## IMPA2 Inositol-1-monophosphatase in Bos taurus

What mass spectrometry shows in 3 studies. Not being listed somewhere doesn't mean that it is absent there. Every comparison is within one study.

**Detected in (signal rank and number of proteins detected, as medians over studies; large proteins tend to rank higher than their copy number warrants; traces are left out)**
- kidney [rank 1800 of 5200 (1 study)]
- rumen epithelium [rank 1700 of 3000 (1 study)]
- submandibular gland [rank 2100 of 3100 (1 study)]